**Caenorhabditis elegans J domain-containing protein (dnj-23)**

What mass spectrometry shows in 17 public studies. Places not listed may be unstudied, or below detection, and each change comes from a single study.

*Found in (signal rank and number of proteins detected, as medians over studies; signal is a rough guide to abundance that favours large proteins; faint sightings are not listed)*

whole organism | #2000 of 4100 (6 studies, 1800 to 2700)
whole animal | #2500 of 5000 (3 studies, 2400 to 2800)
whole body | #2700 of 5100 (4 studies, 2600 to 3200)
young adult | #3600 of 5400 (1 study)

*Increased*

UV-B (60 mJ/cm2, 6 h) vs mock treatment — whole L1 larvae of Caenorhabditis elegans lin-52(n771) mutants — 1.5x (n=5)
day 6 vs day 0, wild type — insoluble protein aggregates from Caenorhabditis elegans — 3.7x (n=3)
day 5 vs day 1 of adulthood, wild type — whole adult C. elegans worms — 2.1x (n=4)
daf-2(e1370) vs wild type, both at day 15 of adulthood — whole adult C. elegans worms — 2.7x (n=4)
200 µg/mL silica nanoparticles vs water mock control — whole 4-day-old adult Caenorhabditis elegans EG1285 unc-47p::GFP GABAergic reporter worms — 1.7x (n=6)
cisplatin (300 ug/ml, 6 h) vs untreated, in sek-1 mutants — 1-day-old adult Caenorhabditis elegans sek-1 mutant worms — 1.4x (n=4)

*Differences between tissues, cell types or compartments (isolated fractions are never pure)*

gonad vs intestine, tissue pooled from five worms — Caenorhabditis elegans — quantified only in gonad, 5 worms (n=4)